**Proteins co-immunoprecipitated with HSP27 from human PC-3 prostate cancer cells**

HSP27, the product of HSPB1, is an ATP-independent small heat shock protein chaperone associated with aggressive, therapy-resistant prostate cancer. It was pulled down with a polyclonal antibody from PC-3 cells, a highly metastatic, androgen-receptor-negative line used to model castration-resistant disease. The comparison is against protein A beads incubated with lysate but no antibody.

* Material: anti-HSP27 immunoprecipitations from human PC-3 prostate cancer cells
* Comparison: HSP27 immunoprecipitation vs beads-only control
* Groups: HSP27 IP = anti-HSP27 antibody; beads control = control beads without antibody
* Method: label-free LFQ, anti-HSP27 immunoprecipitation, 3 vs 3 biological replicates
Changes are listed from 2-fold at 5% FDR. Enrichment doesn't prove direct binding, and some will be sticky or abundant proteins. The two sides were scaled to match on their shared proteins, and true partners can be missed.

Of 1606 proteins compared, 82 were enriched.

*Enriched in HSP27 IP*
gene_name	protein	fold	replicates_agreeing
BAG3	BAG family molecular chaperone regulator 3	76×	3/3
HSPB1	Heat shock protein beta-1	57×	3/3
ALDH1B1	Aldehyde dehydrogenase X, mitochondrial	32×	3/3
CCDC146	Coiled-coil domain-containing protein 146	19×	3/3
ARFGEF2	Brefeldin A-inhibited guanine nucleotide-exchange protein 2	10×	3/3
VPS51	Vacuolar protein sorting-associated protein 51 homolog	9.8×	3/3
MCCC1	Methylcrotonoyl-CoA carboxylase subunit alpha, mitochondrial	9.5×	3/3
RAB32	Ras-related protein Rab-32	8.8×	3/3
SLC25A13	Electrogenic aspartate/glutamate antiporter SLC25A13, mitochondrial	8.4×	3/3
MAP1B	Microtubule-associated protein 1B	8.3×	3/3
TIMMDC1	Complex I assembly factor TIMMDC1, mitochondrial	7.4×	3/3
SKIC2	Superkiller complex protein 2	6×	3/3
ARFGEF1	Brefeldin A-inhibited guanine nucleotide-exchange protein 1	6×	3/3
MSH2	DNA mismatch repair protein Msh2	5.9×	3/3
PANK4	4'-phosphopantetheine phosphatase	5.7×	3/3
PGM3	Phosphoacetylglucosamine mutase	5.7×	3/3
MON2	Protein MON2 homolog	5.6×	3/3
TUBGCP2	Gamma-tubulin complex component 2	5.5×	3/3
SLC25A10	Mitochondrial dicarboxylate carrier	5.3×	3/3
MCCC2	Methylcrotonoyl-CoA carboxylase beta chain, mitochondrial	5.3×	3/3
STT3A	Dolichyl-diphosphooligosaccharide--protein glycosyltransferase subunit STT3A	5.2×	3/3
RFC5	Replication factor C subunit 5	5.1×	3/3
SKIC3	Superkiller complex protein 3	5.1×	3/3
ERGIC2	Endoplasmic reticulum-Golgi intermediate compartment protein 2	5×	3/3
WASHC5	WASH complex subunit 5	5×	3/3
RAB3GAP2	Rab3 GTPase-activating protein non-catalytic subunit	5×	3/3
TNS3	Tensin-3	5×	3/3
EXOC4	Exocyst complex component 4	4.9×	3/3
CALU	Calumenin	4.9×	3/3
MAIP1	m-AAA protease-interacting protein 1, mitochondrial	4.8×	3/3
SLC25A11	Mitochondrial 2-oxoglutarate/malate carrier protein	4.8×	3/3
UQCRC2	Cytochrome b-c1 complex subunit 2, mitochondrial	4.5×	3/3
TARS2	Threonine--tRNA ligase, mitochondrial	4.1×	3/3
ACACA	Acetyl-CoA carboxylase 1	4.1×	3/3
MGST1	Microsomal glutathione S-transferase 1	4.1×	3/3
EMD	Emerin	4×	3/3
MMS19	MMS19 nucleotide excision repair protein homolog	4×	3/3
XPOT	Exportin-T	4×	3/3
EXOC2	Exocyst complex component 2	3.8×	3/3
PPP6R3	Serine/threonine-protein phosphatase 6 regulatory subunit 3	3.8×	3/3
PC	Pyruvate carboxylase, mitochondrial	3.7×	3/3
EIF2B5	Translation initiation factor eIF2B subunit epsilon	3.6×	3/3
RAB3GAP1	Rab3 GTPase-activating protein catalytic subunit	3.6×	3/3
COPG1	Coatomer subunit gamma-1	3.5×	3/3
FASTKD5	FAST kinase domain-containing protein 5, mitochondrial	3.5×	3/3
SDF4	45 kDa calcium-binding protein	3.4×	3/3
PPP6C	Serine/threonine-protein phosphatase 6 catalytic subunit	3.3×	3/3
RPTOR	Regulatory-associated protein of mTOR	3.3×	3/3
ILVBL	2-hydroxyacyl-CoA lyase 2	3.2×	3/3
NUP93	Nuclear pore complex protein Nup93	3.2×	3/3
RCN1	Reticulocalbin-1	3.1×	3/3
TUBA1A/TUBA3D/TUBA3C/…	Tubulin alpha-1A chain	3×	3/3
AIFM1	Apoptosis-inducing factor 1, mitochondrial	3×	3/3
ERLIN1	Erlin-1	3×	3/3
FRYL	Protein furry homolog-like	2.9×	3/3
SPTLC1	Serine palmitoyltransferase 1	2.9×	3/3
PFKL	ATP-dependent 6-phosphofructokinase, liver type	2.8×	3/3
KRT19	Keratin, type I cytoskeletal 19	2.8×	3/3
SHMT1	Serine hydroxymethyltransferase, cytosolic	2.8×	3/3
USP9X/USP9Y	Ubiquitin carboxyl-terminal hydrolase 9X	2.8×	3/3
DNAJC13	DnaJ homolog subfamily C member 13	2.7×	3/3
MCM7	DNA replication licensing factor MCM7	2.7×	3/3
COPB1	Coatomer subunit beta	2.6×	3/3
NAMPT	Nicotinamide phosphoribosyltransferase	2.5×	3/3
SQOR	Sulfide:quinone oxidoreductase, mitochondrial	2.5×	3/3
PRORP	Mitochondrial ribonuclease P catalytic subunit	2.4×	3/3
THOC2	THO complex subunit 2	2.4×	3/3
ATP5F1A	ATP synthase F(1) complex subunit alpha, mitochondrial	2.4×	3/3
LNPEP	Leucyl-cystinyl aminopeptidase	2.4×	3/3
PSMD3	26S proteasome non-ATPase regulatory subunit 3	2.3×	3/3
PFKP	ATP-dependent 6-phosphofructokinase, platelet type	2.3×	3/3
MAGED1	Melanoma-associated antigen D1	2.3×	3/3
RNF213	E3 ubiquitin-protein ligase RNF213	2.3×	3/3
FARSA	Phenylalanine--tRNA ligase alpha subunit	2.3×	3/3
GSDMD	Gasdermin-D	2.2×	3/3
NPEPPS	Puromycin-sensitive aminopeptidase	2.2×	3/3
DNM2	Dynamin-2	2.2×	3/3
OGA	Protein O-GlcNAcase	2.2×	3/3
PNPLA6	Patatin-like phospholipase domain-containing protein 6	2.1×	3/3
DIAPH1	Protein diaphanous homolog 1	2.1×	3/3
STAT1	Signal transducer and activator of transcription 1-alpha/beta	2.1×	3/3
PYGL	Glycogen phosphorylase, liver form	2×	3/3

BAG3, a co-chaperone that forms a well-known complex with small heat shock proteins, is among the most strongly enriched proteins alongside HSP27 itself. Many other enriched proteins belong to membrane trafficking machinery: the brefeldin A-inhibited exchange factors ARFGEF1 and ARFGEF2, MON2, VPS51, RAB32, ERGIC2, the WASH subunit WASHC5 and the exocyst subunit EXOC4. Co-purification does not distinguish direct binding from membership of larger complexes.